# NAT10 RNA cytidine acetyltransferase in Gallus gallus

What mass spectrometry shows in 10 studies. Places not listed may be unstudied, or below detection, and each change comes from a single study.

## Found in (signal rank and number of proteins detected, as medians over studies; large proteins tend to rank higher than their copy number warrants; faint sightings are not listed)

• DT40 cells; rank 580 of 5100 (2 studies, 470 to 680)
• bursa of Fabricius (Gallus gallus with Reticuloendotheliosis virus); rank 770 of 5600 (1 study)
• chondrogenic micromass culture; rank 840 of 5900 (1 study)
• midbrain; rank 1400 of 5800 (1 study)
• embryonic fibroblasts; rank 1100 of 2300 (1 study)
• brain; rank 3800 of 6300 (1 study)
• liver; rank 3600 of 5300 (1 study)

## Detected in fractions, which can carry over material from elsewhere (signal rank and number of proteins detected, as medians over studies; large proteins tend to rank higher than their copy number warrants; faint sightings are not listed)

• cultured cells, chromosome scaffold; rank 12 of 99 (1 study)
• DT40 cells, chromatin; rank 280 of 4200 (1 study)

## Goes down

• chondrogenic micromass cultures from chicken embryonic limb bud chondroprogenitor cells | day 15 vs day 1 of chondrogenic culture | 2.6x (n=3)
• chondrogenic micromass cultures from chicken embryonic limb bud chondroprogenitor cells | day 6 vs day 1 of chondrogenic culture | 2.9x (n=3)

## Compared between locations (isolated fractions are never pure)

• Gallus gallus embryo cells | migrasomes (collagen) vs cell body | 2.1x lower (n=3)
• Gallus gallus embryo cells | migrasomes (trypsin) vs cell body | 1.8x lower (n=2)